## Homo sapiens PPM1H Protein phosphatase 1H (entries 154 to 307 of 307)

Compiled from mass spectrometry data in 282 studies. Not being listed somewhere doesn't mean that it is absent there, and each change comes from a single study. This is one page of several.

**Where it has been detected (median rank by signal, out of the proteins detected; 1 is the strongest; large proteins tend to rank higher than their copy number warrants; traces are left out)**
  SK-MEL-28 cells — #5500 of 11000 (1 study)
  kidney — #4200 of 6400 (1 study)
  VL-17A cells — #4100 of 6100 (1 study)
  induced hepatocytes — #4100 of 5900 (1 study)
  breast tumor — #4400 of 6700 (1 study)
  metastatic pancreatic ductal adenocarcinoma tumor — #4500 of 7000 (1 study)
  NCI-H2030 cells — #4300 of 6200 (1 study)
  BT-549 cells — #4500 of 7000 (1 study)
  LNCaP cells — #4400 of 6600 (3 studies, 3700 to 4600)
  22Rv1 cells — #4500 of 6700 (3 studies, 3700 to 4600)
  MDA-MB-468 cells — #5800 of 11000 (1 study)
  melanoma — #4800 of 7400 (2 studies, 4400 to 5100)
  medulloblastoma tumor — #5100 of 8300 (1 study)
  HEK293T cells — #4900 of 7600 (6 studies, 3600 to 6200)
  SK-N-BE(2) cells — #4900 of 7600 (1 study)
  blood outgrowth endothelial cells — #5200 of 8300 (1 study)
  LP-1 cells — #5200 of 8100 (1 study)
  HT-29 cells — #5200 of 8300 (4 studies, 1600 to 5600)
  COR-L24 cells — #5400 of 8500 (1 study)
  OPM-2 cells — #5300 of 8100 (1 study)
  Flp-In T-REx 293 cells — #5400 of 8300 (1 study)
  lung — #5900 of 9800 (2 studies, 5400 to 6500)
  iPSC-derived neuronal cells — #5200 of 7600 (1 study)
  mammary xenograft tumor (Homo sapiens with Mus musculus) — #5500 of 8300 (1 study)
  mobilized peripheral blood CD34+ cells — #5600 of 8300 (1 study)
  iPSC-derived macrophages — #5900 of 9100 (1 study)
  trophectoderm-like cells — #5800 of 8600 (1 study)
  foreskin fibroblasts — #6000 of 9000 (1 study)
  PANC-1 cells — #5900 of 8600 (1 study)
  colorectal tumor — #6400 of 10000 (1 study)
  1321N1 cells — #7000 of 11000 (1 study)

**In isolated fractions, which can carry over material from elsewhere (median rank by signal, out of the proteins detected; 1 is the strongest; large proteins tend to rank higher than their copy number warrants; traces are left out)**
  seminal plasma, extracellular vesicles — #390 of 2200 (1 study)
  retina, RIPA buffer extract — #810 of 4600 (1 study)
  angular gyrus, sarkosyl-insoluble fraction — #1200 of 7500 (1 study)
  cerebral cortex, synaptoneurosomes — #980 of 5400 (1 study)
  retina, lysis buffer extract — #1200 of 4400 (1 study)

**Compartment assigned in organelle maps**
  cytosol — NCI-H2009 cells

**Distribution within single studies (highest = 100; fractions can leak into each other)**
  prostate cancer cell lines 100, biliary tract cancer cell lines 86, stomach cancer cell lines 69, large intestine cancer cell lines 63, down to central nervous system cancer cell lines 17
  SK-BR-3 cells 100, MCF7 cells 93, LCC2 cells 73, HCC1187 cells 58, down to HCC1569 cells 30
  MCF7 cells 100, HCC1419 cells 78, T47D cells 71, CAL-51 cells 62, down to SUM149PT cells 25
  SUM185PE cells 100, HCC2157 cells 79, HCC1599 cells 62, BT-549 cells 60, down to MDA-MB-231 cells 34
  embryoid bodies 100, embryonic stem cells 68, foreskin fibroblasts 43
  embryoid bodies 100, embryonic stem cells 82, foreskin fibroblasts 50
  ME-1 cells 100, UT-7 cells 37, SET-2 cells 33, SKM-1 cells 15
  SK-MEL-1 cells 100, SK-MEL-3 cells 68, G-361 cells 44, SH-4 cells 26, down to RPMI-7951 cells 3
  BE-13 cells 100, PEER cells 98, A3 cells 61, CCRF-CEM cells 59, down to MHH-CALL-4 cells 11
  TT cells 100, COR-L24 cells 56, SU.86.86 cells 13, KYSE-270 cells 8
  SNU-182 cells 100, HepG2 cells 51, PH5CH hepatocytes 45, Hep3B cells 35, down to HLE cells 5
  SNU-182 cells 100, HepG2 cells 51, PH5CH cells 45, PH5CH-LTm cells 42, down to HLE cells 5
  MOLM-16 cells 100, NOMO-1 cells 34, K562 cells 34

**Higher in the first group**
  cisplatin vs dimethylformamide vehicle, in human A549 lung carcinoma cells: 1.6x (n=5)
  17-AAG vs DMSO, in wild-type cells, in human cultured cell line: 2.6x (n=3)
  14 days of differentiation (PBS) vs undifferentiated, in human neural stem cells differentiated in culture for 14 days vs human neural stem cells in culture: quantified only in PBS (n=3)
  embryoid body differentiation vs undifferentiated stem cells, in embryoid bodies differentiated from human H9 embryonic stem cells vs human H9 embryonic stem cells: 1.4x (n=3)
  doxycycline-induced EWSR1-FLI1 knockdown vs untreated, in human EW-7 Ewing sarcoma cells with doxycycline-inducible EWSR1-FLI1 shRNA: 1.7x (n=3)
  replicative senescence vs proliferative, in human IMR90 lung fibroblasts: 2.1x (n=4)
  replicative senescence vs proliferative, both treated with 8 uM Bortezomib for 4 h, in human IMR90 lung fibroblasts: 2x (n=4)
  induced hepatocytes vs iPSCs, both control, in induced hepatocytes differentiated from human iPSCs in culture vs human induced pluripotent stem cells: 1.7x (n=5)
  Ngn2-induced neurons (18 days) vs hiPSCs, in human hiPSC-derived Ngn2-induced neurons vs human hiPSCs: 2.1x (n=2)
  day 7 of neuronal induction vs undifferentiated iPSCs, in human iPSC-derived cells carrying doxycycline-inducible NGN2, cultured feeder-free: 2.6x (n=3)
  day 14 of neuronal induction vs undifferentiated iPSCs, in human iPSC-derived cells carrying doxycycline-inducible NGN2, cultured feeder-free: 4.3x (n=3)
  iPSC 201B7 vs parental dermal fibroblasts, in human induced pluripotent stem cells 201B7 vs human dermal fibroblasts HDF1388 in culture: quantified only in iPSC (n=3)
  day 17 of differentiation vs day 0, in human induced pluripotent stem cells differentiated into keratinocytes in culture: 3.2x (n=5)
  day 14 of neuronal differentiation vs undifferentiated iPSCs, in human KOLF2.1J iPSCs differentiated into neurons in culture: 1.9x (n=5)
  day 21 of neuronal differentiation vs undifferentiated iPSCs, in human KOLF2.1J iPSCs differentiated into neurons in culture: 2.2x (n=5)
  day 28 of neuronal differentiation vs undifferentiated iPSCs, in human KOLF2.1J iPSCs differentiated into neurons in culture: 2.1x (n=5)
  day 11 of differentiation vs day 0 iPSCs, in human Ff-I01 iPSCs differentiated into hepatocyte-like cells in 2D culture: 2x (n=3)
  day 13 of differentiation vs day 0 iPSCs, in human Ff-I01 iPSCs differentiated into hepatocyte-like cells in 2D culture: 2.2x (n=3)
  differentiation day 1 (24 h) vs proliferating myoblasts (day -1), in immortalized human KM155C25 skeletal muscle satellite cells: 2.2x (n=3)
  differentiation day 2 (48 h) vs proliferating myoblasts (day -1), in immortalized human KM155C25 skeletal muscle satellite cells: 2.7x (n=3)
  differentiation day 3 (72 h) vs proliferating myoblasts (day -1), in immortalized human KM155C25 skeletal muscle satellite cells: 3.2x (n=3)
  differentiation day 4 (96 h) vs proliferating myoblasts (day -1), in immortalized human KM155C25 skeletal muscle satellite cells: 3.2x (n=3)
  10 nM R1881 vs ethanol vehicle, in human LNCaP cells grown in charcoal-stripped serum medium: 1.8x (n=3)
  STARD7 shRNA knockdown vs control shRNA, in human MCF7 breast cancer cells: 1.6x (n=3)
  3T3-L1A-derived extracellular vesicles (2 µg/ml, 48 h) vs untreated, in human MCF-7 breast cancer cells: 1.9x (n=9)
  ONECUT2 induction with doxycycline vs uninduced, in human NCI-H510 small cell lung cancer cells with doxycycline-inducible ONECUT2: 2.3x (n=4)
  EZH2 inhibitor vs DMSO, in human OCI-Ly18 diffuse large B cell lymphoma cells: 1.7x (n=4)
  DOT1L inhibitor plus EZH2 inhibitor vs DMSO, in human OCI-Ly18 diffuse large B cell lymphoma cells: 4.9x (n=4)
  radioresistant OE33R vs parental radiosensitive OE33P, in human OE33 oesophageal adenocarcinoma cells: 1.7x (n=4)
  RMC-7977 (168 h) vs DMSO, in human PANC-1 pancreatic cancer cells: 5.3x (n=3)
  JWJ-01-306 (5 days) vs DMSO, in human pancreatic ductal adenocarcinoma cells: 2x (n=3)
  day 59 duct-like organoids vs day 13 pancreatic progenitors, in pancreatic cells differentiated in vitro from human embryonic stem cell line HUES8: 1.3x (n=3)
  PC3 prostate cancer cells vs benign RWPE-1 cells, both in MEM, in human PC3 prostate cancer cells vs human RWPE-1 benign prostate epithelial cells: 2.2x (n=3)
  ZNF217 knockout vs wild type, in human RC-K8 lymphoma cell clones: 1.8x (n=4)
  temozolomide for 10 days vs untreated, in human U251 glioblastoma cells under continuous temozolomide treatment: 2x (n=5)
  temozolomide for 13 days vs untreated, in human U251 glioblastoma cells under continuous temozolomide treatment: 1.9x (n=5)

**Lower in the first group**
  differentiated cells vs stem cells, in differentiated epithelial cells of human colon organoids grown in vitro vs stem cells of human colon organoids grown in vitro: 2.6x (n=3)
  embryoid bodies vs iPSCs, in embryoid bodies differentiated from human hi12 iPSCs vs human hi12 induced pluripotent stem cells: 1.6x (n=3)
  hypoxia (1% O2, 1 week) vs normoxia (21% O2), in human HEK293 wild-type cells: 1.6x (n=3)
  MG132 vs DMSO in complete medium, in human HEK293T cells: 1.9x (n=4)
  day 1 vs day 0 of neuronal differentiation, in H9 human embryonic stem cells differentiating into induced neurons by NGN2 induction: 2.1x (n=2)
  day 2 vs day 0 of neuronal differentiation, in H9 human embryonic stem cells differentiating into induced neurons by NGN2 induction: 3.7x (n=2)
  day 4 vs day 0 of neuronal differentiation, in H9 human embryonic stem cells differentiating into induced neurons by NGN2 induction: 5.4x (n=2)
  day 6 vs day 0 of neuronal differentiation, in H9 human embryonic stem cells differentiating into induced neurons by NGN2 induction: 5.7x (n=2); this study has 3 more such comparisons
  day 60 vs day 5 of maturation, wild type, in human iPSC-derived cardiomyocytes: 6.9x (n=3)
  day 60 vs day 5 of maturation, cTnC D65A mutant, in human iPSC-derived cardiomyocytes: 5.1x (n=3)
  passage 0 vs day 17 of differentiation, in human induced pluripotent stem cells differentiated into keratinocytes in culture: 16x (n=5)
  day 3 of neuronal differentiation vs undifferentiated iPSCs, in human KOLF2.1J iPSCs differentiated into neurons in culture: 8.6x (n=5)
  day 7 of neuronal differentiation vs undifferentiated iPSCs, in human KOLF2.1J iPSCs differentiated into neurons in culture: 2.3x (n=5)
  day 4 of differentiation vs day 0 iPSCs, in human Ff-I01 iPSCs differentiated into hepatocyte-like cells in 2D culture: 1.5x (n=2)
  day 7 of differentiation vs day 0 iPSCs, in human Ff-I01 iPSCs differentiated into hepatocyte-like cells in 2D culture: 1.5x (n=3)
  erdafitinib-resistant vs parental, in human JMSU1 bladder cancer cells: 2.5x (n=3)
  chronic BRAF-inhibitor resistant vs parental, both DMSO-treated, in human K029A melanoma cells: 9.5x (n=3)
  CDS2 knockout vs control sgRNA, in human K562 leukemia cells: 1.6x (n=4)
  imatinib-resistant ImR vs parental K562, both drug-free, in human K562 chronic myeloid leukemia cells and their imatinib-resistant derivative ImR: 1.9x (n=4)
  BromoTag PROTAC (4 h) vs inactive cis control (4 h), in human lung epithelial cells with BromoTag-tagged PPM1H: 3.9x (n=3)
  BromoTag PROTAC (24 h) vs inactive cis control (24 h), in human lung epithelial cells with BromoTag-tagged PPM1H: 4.5x (n=3)
  WEHI-092 (6 h) vs DMSO, in human MDA-MB-231 breast cancer cells: quantified only in control 6 h (n=5)
  high-grade serous carcinoma vs endometrioid carcinoma, in freshly frozen ovarian tumour tissue from patients: 8x (n=10)
  PRLX-93936 (500 nM, 10 h) vs DMSO, in human PANC-1 pancreatic cancer cells: 1.6x (n=3)
  signet ring carcinoma cells vs non-cancerous epithelial cells, in laser-microdissected cells from formalin-fixed prostate tissue of a patient with signet ring cell carcinoma: 1.9x (n=3)
  48 h after enzymatic dissociation vs undissociated monolayer, in human induced pluripotent stem cell-derived retinal pigment epithelium monolayers: 1.4x (n=3)
  CTCF degradation by IAA (48 h) vs untreated, in human SEM B-cell acute lymphoblastic leukemia cells carrying an auxin-inducible degron on CTCF: 1.8x (n=3)
  TBXT-inhibiting DARPin D4 vs control DARPin E3_5, both with non-targeting sgRNA, in human UM-Chor1 chordoma cells expressing Cas9: 1.6x (n=3)
  etoposide-resistant WERI-ETOR vs parental WERI-RB1, in human WERI-RB1 retinoblastoma cells: 1.8x (n=5)

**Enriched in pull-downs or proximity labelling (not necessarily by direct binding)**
  CEP63 pull-down vs no-antibody control, DMSO-treated, in centrosome-bait immunoprecipitates from iPSC-derived human neural stem cells (day 15): quantified only in CEP63 DMSO (n=4)

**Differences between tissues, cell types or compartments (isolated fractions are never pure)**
  embryonal carcinoma cells vs foreskin fibroblasts, in Homo sapiens: quantified only in EC cells (n=3)
  density fraction 7 (mitochondria-enriched EVs) vs fraction 4 (endo-lysosomal-enriched EVs), in extracellular vesicles isolated by density gradient from postmortem brain tissue of individuals with Alzheimer's disease: 2.2x lower (n=8)
  density fraction 8 vs fraction 1, in extracellular vesicles isolated by density gradient from postmortem brain tissue of individuals with Alzheimer's disease: 2.8x lower (n=5)
  isolated cerebral vessels vs bulk cortical tissue, in cortical brain tissue of healthy adult humans: 3.5x lower (n=4)
  foreskin fibroblasts vs HS980 embryonic stem cells, in Homo sapiens: 1.6x lower (n=3)
  immortalized HCMEC/D3 cells vs primary HBMVEC, in Homo sapiens: 10x higher (n=3)
  HLE cells vs PH5CH hepatocytes, in Homo sapiens: 7.5x lower (n=3)
  nucleus vs cytosol, in human neural stem cells: 1.6x lower (n=4)

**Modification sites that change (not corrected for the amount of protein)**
  S118 phosphorylation (Q9ULR3): SCF (8 min) vs untreated, in human skin-derived mast cells cultured from skin: 1.5x higher (n=3)
  S118 phosphorylation (Q9ULR3): SCF (8 min) vs untreated, in human skin-derived mast cells cultured from foreskin tissue: 1.5x higher (n=3)
  S118 phosphorylation (Q9ULR3): LB-100 (4 µM, 12 h) vs untreated, in human SW-480 colorectal adenocarcinoma cells: 1.8x lower (n=4)
  S123 phosphorylation (Q9ULR3): vvDD-IL2 vaccinia virus infection vs mock, in human PANC-1 pancreatic carcinoma cells: 1.4x lower (n=4)
  S123 phosphorylation (Q9ULR3): ZNF217 knockout vs wild type, in human RC-K8 lymphoma cell clones: 1.8x higher (n=4)
  S124 phosphorylation (Q9ULR3): activation for 6 h vs unstimulated, in human Jurkat T cells: 1.8x lower (n=3)
  S124 phosphorylation (Q9ULR3): cisplatin for 24 h vs untreated, V5 control cells, in human OVCAR5 ovarian cancer cells: quantified only in V5 cisplatin 24h (n=4)
  S124 phosphorylation (Q9ULR3): cisplatin for 24 h vs untreated, V5-CT45 cells, in human OVCAR5 ovarian cancer cells: quantified only in CT45 cisplatin 24h (n=4)
  S124 phosphorylation (Q9ULR3): vvDD-IL2 vaccinia virus infection vs mock, in human PANC-1 pancreatic carcinoma cells: 1.5x lower (n=4)
  S124 phosphorylation (Q9ULR3): ZNF217 knockout vs wild type, in human RC-K8 lymphoma cell clones: 1.7x higher (n=4)
  S124 phosphorylation (Q9ULR3): SCF (8 min) vs untreated, in human skin-derived mast cells cultured from skin: 2x lower (n=3)
  S124 phosphorylation (Q9ULR3): SCF (30 min) vs untreated, in human skin-derived mast cells cultured from skin: 1.9x lower (n=3)
  S124 phosphorylation (Q9ULR3): SCF (8 min) vs untreated, in human skin-derived mast cells cultured from foreskin tissue: 2x lower (n=3)
  S124 phosphorylation (Q9ULR3): SCF (30 min) vs untreated, in human skin-derived mast cells cultured from foreskin tissue: 1.9x lower (n=3)
  S221 phosphorylation (Q9ULR3): Prostetin (250 nM, 1 h) vs DMSO, both stimulated with bFGF, in human D425 medulloblastoma cells: 2.1x lower (n=3)
  S221 phosphorylation (Q9ULR3): 10% serum (10 min) vs untreated, in human HaCaT cells: 1.8x lower (n=4)
  S221 phosphorylation (Q9ULR3): 1 day vs 0 min of differentiation, in human pluripotent stem cells differentiating into cerebral organoids: 1.4x lower (n=4)
  S221 phosphorylation (Q9ULR3): 4 days vs 0 min of differentiation, in human pluripotent stem cells differentiating into cerebral organoids: 2.6x lower (n=4)
  S221 phosphorylation (Q9ULR3): 8 days vs 0 min of differentiation, in human pluripotent stem cells differentiating into cerebral organoids: 1.8x lower (n=4)
  S221 phosphorylation (Q9ULR3): LB-100 (4 µM, 12 h) vs untreated, in human SW-480 colorectal adenocarcinoma cells: 2.6x higher (n=4)
  S289 phosphorylation (Q9ULR3): 2 µM rosiglitazone vs solvent control, in differentiated human SGBS adipocytes at day 12: 62x higher (n=4)
  S7 phosphorylation (Q9ULR3): 10% serum (10 min) vs untreated, in human ML-1 cells: 2.3x higher (n=4)
  T113 phosphorylation (Q9ULR3): 10% serum (10 min) vs untreated, in human HepG2 cells: 5.5x lower (n=4)
  T113 phosphorylation (Q9ULR3): vvDD-IL2 vaccinia virus infection vs mock, in human PANC-1 pancreatic carcinoma cells: 2x lower (n=4)
  T113 phosphorylation (Q9ULR3): ZNF217 knockout vs wild type, in human RC-K8 lymphoma cell clones: 2.5x higher (n=4)
  T113 phosphorylation (Q9ULR3): SCF (30 min) vs untreated, in human skin-derived mast cells cultured from skin: 5.1x lower (n=3)
  T113 phosphorylation (Q9ULR3): SCF (30 min) vs untreated, in human skin-derived mast cells cultured from foreskin tissue: 5.1x lower (n=3)
  T113 phosphorylation (Q9ULR3): 1 day vs 0 min of differentiation, in human pluripotent stem cells differentiating into cerebral organoids: 1.4x lower (n=4)
  T113 phosphorylation (Q9ULR3): 4 days vs 0 min of differentiation, in human pluripotent stem cells differentiating into cerebral organoids: 3.1x lower (n=4)
  T113 phosphorylation (Q9ULR3): 8 days vs 0 min of differentiation, in human pluripotent stem cells differentiating into cerebral organoids: 1.8x lower (n=4)